# Mus musculus Nuclear ubiquitous casein and cyclin-dependent kinase substrate 1 (Nucks1) (entries 1 to 193 of 387)

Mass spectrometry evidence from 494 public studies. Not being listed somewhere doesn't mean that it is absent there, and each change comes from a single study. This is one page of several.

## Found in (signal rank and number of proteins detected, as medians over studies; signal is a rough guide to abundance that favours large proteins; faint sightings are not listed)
• marginal zone B cells — rank 230 of 4900 (1 study)
• splenic marginal zone B cells — rank 240 of 4900 (1 study)
• forebrain excitatory neurons — rank 330 of 4700 (1 study)
• orthotopic ovarian tumor — rank 150 of 930 (1 study)
• spinal cord macrophages — rank 490 of 8400 (1 study)
• microglia — rank 440 of 6300 (7 studies, 160 to 1700)
• skin fibroblasts — rank 410 of 5400 (1 study)
• pancreatic cancer cells — rank 520 of 7100 (1 study)
• BMA3.1A7 cells — rank 460 of 5500 (1 study)
• muscle stem cells — rank 480 of 5900 (2 studies, 300 to 660)
• muscle-tendon junction — rank 410 of 3400 (1 study)
• paw skin — rank 620 of 6900 (2 studies, 570 to 660)
• naive CD8+ T cells — rank 530 of 4700 (2 studies, 500 to 560)
• sublingual gland — rank 490 of 3900 (1 study)
• tendon — rank 480 of 3600 (1 study)
• ovary — rank 720 of 7900 (1 study)
• cancer-associated fibroblasts — rank 620 of 5500 (1 study)
• CGR8 cells — rank 690 of 6000 (1 study)
• bone marrow monocytes — rank 590 of 4100 (1 study)
• natural killer cells — rank 640 of 4600 (1 study)
• primary myoblasts — rank 740 of 6000 (1 study)
• peritoneal macrophages — rank 790 of 6800 (1 study)
• leukemia stem cells — rank 760 of 6100 (2 studies, 650 to 870)
• spleen B cells — rank 810 of 5900 (2 studies, 720 to 900)
• nucleus pulposus — rank 690 of 4300 (1 study)
• spinal cord stem cell cultures — rank 760 of 4900 (1 study)
• cerebellum — rank 810 of 5500 (7 studies, 450 to 3400)
• kidney abscess (Mus musculus with Staphylococcus aureus) — rank 520 of 2100 (1 study)
• tenocytes — rank 900 of 6200 (1 study)
• KPK cells — rank 690 of 3700 (1 study)
• mast cells — rank 930 of 6600 (1 study)
• Paneth cells — rank 780 of 4600 (1 study)
• MEF cells — rank 830 of 5100 (1 study)
• Hoxb8-FL cells — rank 610 of 2600 (1 study)
• cardiac endothelial cells — rank 570 of 2100 (1 study)
• CD4+ T cells — rank 970 of 6100 (9 studies, middle half 540 to 2000)
• spinal cord neural stem cells — rank 920 of 5400 (1 study)
• dentate gyrus granule cell layer — rank 770 of 3700 (1 study)
• preMegE bone marrow progenitors — rank 810 of 4200 (1 study)
• Paneth cells (Mus musculus with Salmonella enterica) — rank 850 of 4600 (1 study)
• skin — rank 940 of 5500 (2 studies, 630 to 1200)
• intestine — rank 1100 of 7600 (3 studies, 450 to 1100)
• thymus — rank 1100 of 7800 (3 studies, 510 to 1300)
• blood basophils — rank 800 of 3700 (1 study)
• kidney cortex — rank 570 of 1800 (1 study)
• cortical GFP-negative cells — rank 860 of 3900 (2 studies, 620 to 1100)
• cultured microglia — rank 1200 of 7000 (1 study)
• hematopoietic progenitor cells — rank 1100 of 6600 (1 study)
• neural retina — rank 1100 of 6200 (2 studies, 850 to 1400)
• abscess interface (Mus musculus with Staphylococcus aureus) — rank 680 of 2200 (1 study)
• E0771 cells — rank 1100 of 6000 (1 study)
• retina — rank 890 of 3700 (8 studies, middle half 650 to 1000)
• submandibular gland — rank 910 of 3900 (1 study)
• KP-1 cells — rank 900 of 3600 (1 study)
• CD8+ T cells — rank 1200 of 6600 (13 studies, middle half 940 to 2100)
• B cells — rank 1200 of 6000 (3 studies, 630 to 2900)
• AML12 cells — rank 1200 of 5800 (2 studies, 1100 to 1300)
• forebrain — rank 1400 of 7600 (1 study)
• corpus callosum — rank 1000 of 4500 (1 study)
• T cells — rank 1200 of 6100 (3 studies, 890 to 2200)
• renal proximal tubule cells — rank 730 of 2000 (1 study)
• liver sinusoidal endothelial cells — rank 1300 of 6500 (1 study)
• MutuDC cells — rank 1300 of 6400 (1 study)
• osteoclasts — rank 990 of 3400 (1 study)
• rod photoreceptors — rank 550 of 1100 (1 study)
• RAW264.7 cells — rank 1200 of 5100 (4 studies, 760 to 1800)
• peritoneal exudate cells — rank 1200 of 4700 (1 study)
• spinal cord — rank 1000 of 3500 (3 studies, 820 to 2300)
• bone marrow-derived macrophages (Mus musculus with Mycobacterium avium) — rank 820 of 2100 (1 study)
• mesangial cells — rank 1000 of 3500 (1 study)
• stomach — rank 1600 of 8000 (2 studies, 760 to 2400)
• lens — rank 990 of 3100 (2 studies, 780 to 1200)
• glomerular endothelial cells — rank 1100 of 4000 (1 study)
• bone marrow pro/pre-B cells — rank 1200 of 4200 (1 study)
• thoracic aorta — rank 1600 of 7900 (1 study)
• MH22a cells — rank 1400 of 6300 (1 study)
• preCFU-E bone marrow progenitors — rank 1200 of 4400 (1 study)
• spleen — rank 1400 of 6100 (11 studies, middle half 1000 to 2000)
• posterior presomitic mesoderm — rank 1600 of 7400 (1 study)
• naive CD4+ T cells — rank 1000 of 3100 (1 study)
• primary neurons — rank 1800 of 9200 (1 study)
• mIMCD-3 cells — rank 1300 of 5100 (2 studies, 1000 to 1600)
• olfactory bulb — rank 1100 of 3200 (2 studies, 680 to 1500)
• cone photoreceptors — rank 630 of 1100 (1 study)
• skeletal muscle — rank 1200 of 3700 (4 studies, 380 to 2500)
• NIH-3T3 cells — rank 1500 of 5700 (5 studies, 1400 to 2400)
• synovial fluid cells — rank 1100 of 3100 (1 study)
• J774A.1 cells — rank 1500 of 5900 (1 study)
• kidney tubules — rank 1500 of 6100 (2 studies, 1100 to 2000)
• sciatic nerve — rank 1600 of 6400 (5 studies, 1000 to 2600)
• aorta — rank 1300 of 4200 (2 studies, 960 to 1600)
• anterior presomitic mesoderm — rank 1800 of 7500 (1 study)
• hippocampal CA pyramidal cell layer — rank 1200 of 3800 (1 study)
• circle of Willis — rank 1300 of 4000 (1 study)
• prostate — rank 1100 of 3100 (2 studies, 1000 to 1300)
• hepatocytes — rank 1200 of 3600 (4 studies, 1000 to 3200)
• embryonic cerebral cortex — rank 1600 of 6200 (2 studies, 1500 to 1800)
• lineage-negative bone marrow cells — rank 1300 of 4000 (1 study)
• BV-2 cells — rank 1700 of 6200 (3 studies, 740 to 1700)
• lung tumor-derived cells — rank 910 of 1800 (1 study)
• pancreas — rank 1900 of 7400 (2 studies, 1200 to 2500)
• blood progenitor cells — rank 2000 of 8300 (1 study)
• small intestine epithelium — rank 1500 of 4900 (1 study)
• C2C12 cells — rank 1700 of 6100 (2 studies, 1400 to 2000)
• dorsal root ganglion — rank 2000 of 7900 (3 studies, 1200 to 3000)
• fibroblasts — rank 2000 of 7900 (1 study)
• blastocyst — rank 1600 of 5200 (2 studies, 420 to 2800)
• quadriceps muscle — rank 970 of 1800 (1 study)
• intestinal organoids — rank 1500 of 4600 (3 studies, 1500 to 3600)
• colon absorptive progenitor cells — rank 930 of 1600 (1 study)
• kidney — rank 1800 of 6200 (14 studies, middle half 1400 to 2100)
• pelvis — rank 1800 of 6100 (1 study)
• somites — rank 2000 of 7500 (1 study)
• prefrontal cortex — rank 1700 of 5100 (3 studies, 1500 to 1800)
• soleus muscle — rank 1600 of 4800 (3 studies, 1500 to 2900)
• bone marrow neutrophils — rank 1500 of 3800 (2 studies, 1000 to 2000)
• lung — rank 1800 of 5700 (13 studies, middle half 1300 to 2200)
• pancreatic islets — rank 1800 of 5500 (5 studies, 530 to 2900)
• Ba/F3 cells — rank 1800 of 5700 (1 study)
• forearm bone — rank 2000 of 6400 (1 study)
• embryonic fibroblasts — rank 2000 of 6600 (10 studies, middle half 1500 to 2500)
• liver — rank 1800 of 5200 (60 studies, middle half 1300 to 2400)
• colon crypt stem cells — rank 1000 of 1600 (1 study)
• blood myeloid cells — rank 1900 of 6000 (1 study)
• brain endothelial cells — rank 1500 of 3700 (4 studies, 230 to 1800)
• activated splenocytes — rank 1800 of 5000 (1 study)
• cortical cultures — rank 1700 of 4200 (1 study)
• cecum — rank 1700 of 4200 (1 study)
• LSK hematopoietic stem and progenitor cells — rank 1000 of 1500 (1 study)
• hypothalamus — rank 1500 of 3300 (3 studies, 670 to 4400)
• bEnd.3 cells — rank 1900 of 5300 (2 studies, 1700 to 2000)
• pancreatic epithelial cells — rank 1900 of 5400 (1 study)
• Hoxb8 progenitor cells — rank 1800 of 4800 (1 study)
• kidney medullary cells — rank 1700 of 4200 (1 study)
• lung neutrophils — rank 1700 of 3800 (1 study)
• cardiomyocytes — rank 2000 of 5800 (2 studies, 1900 to 2200)
• glomerulus — rank 1900 of 5100 (4 studies, 97 to 2900)
• spermatocytes — rank 2200 of 7000 (1 study)
• IMG microglial cells — rank 2400 of 7700 (2 studies, 1600 to 3200)
• cortico-hippocampal neurons — rank 1700 of 4000 (1 study)
• heart left ventricle — rank 1700 of 4000 (2 studies, 1100 to 2400)
• superior mesenteric artery — rank 1300 of 2400 (1 study)
• proximal colon — rank 2100 of 5900 (1 study)
• neural stem cells — rank 1700 of 4000 (3 studies, 1200 to 1800)
• distal colon — rank 2100 of 6000 (1 study)
• brain — rank 2100 of 5700 (28 studies, middle half 1600 to 2600)
• spermatogonia — rank 2400 of 7300 (1 study)
• thalamus — rank 2700 of 8800 (1 study)
• MPC3 cells — rank 1500 of 2500 (1 study)
• gastruloids — rank 2100 of 5000 (1 study)
• podocytes — rank 1800 of 3500 (1 study)
• colon — rank 2700 of 8200 (4 studies, 1500 to 3700)
• spleen T cells — rank 1700 of 3300 (1 study)
• embryonic stem cells — rank 2200 of 5200 (20 studies, middle half 1700 to 2700)
• jejunum — rank 2500 of 6700 (2 studies, 2100 to 2800)
• heart — rank 2100 of 4700 (11 studies, middle half 1400 to 2800)
• cortex — rank 2100 of 4600 (2 studies, 1200 to 2900)
• testis — rank 2500 of 6600 (6 studies, 1700 to 3300)
• bone marrow-derived macrophages — rank 2400 of 6100 (9 studies, middle half 1400 to 2900)
• cytotoxic T cells — rank 2500 of 6600 (5 studies, 1200 to 3100)
• cerebral cortex — rank 2200 of 5000 (9 studies, middle half 2000 to 3000)
• alveolar macrophages — rank 2000 of 4000 (1 study)
• LM3 cells — rank 2400 of 5800 (1 study)
• alveolar type 2 cells — rank 1900 of 3700 (1 study)
• round spermatids — rank 2600 of 7000 (1 study)
• striatum — rank 2600 of 6700 (4 studies, 2300 to 3000)
• gonadal white adipocytes — rank 2800 of 7600 (1 study)
• calvaria — rank 2200 of 4600 (1 study)
• primary hepatocytes — rank 2300 of 4900 (2 studies, 1900 to 2600)
• B16 cells — rank 2400 of 5600 (1 study)
• ileum — rank 2600 of 6100 (1 study)
• brown adipose tissue — rank 2400 of 5300 (4 studies, 910 to 4000)
• femur — rank 2600 of 6200 (1 study)
• CLU177 cells — rank 2100 of 4100 (1 study)
• B16-F10 cells — rank 2900 of 7400 (1 study)
• hippocampus — rank 2400 of 4800 (19 studies, middle half 1500 to 2700)
• cortical neurons — rank 2600 of 5800 (6 studies, 380 to 5500)
• lung tumor — rank 2500 of 5000 (2 studies, 2100 to 2900)
• muscle — rank 2100 of 3500 (2 studies, 1700 to 2400)
• visceral adipose tissue — rank 2800 of 6300 (2 studies, 810 to 4800)
• LLC cells — rank 2600 of 5500 (1 study)
• Hepa 1-6 cells — rank 2800 of 6100 (2 studies, 690 to 4900)
• Hoxb8-derived macrophages — rank 2300 of 4300 (1 study)
• peripheral nerve — rank 2000 of 2900 (1 study)
• Pfa1 embryonic fibroblasts — rank 1900 of 2800 (1 study)
• GT1-7 cells — rank 2200 of 3700 (1 study)
• lymph node T cells — rank 3100 of 7000 (1 study)
• colon epithelial cells — rank 3200 of 7300 (2 studies, 2100 to 4300)
• ML-1 cells — rank 3100 of 7000 (1 study)
• induced regulatory T cells — rank 2400 of 3800 (1 study)
• cardiac outflow tract — rank 3100 of 6200 (1 study)
• cortical cultures (Mus musculus with Human alphaherpesvirus 1) — rank 2500 of 4100 (1 study)
• AML cells — rank 3000 of 5600 (1 study)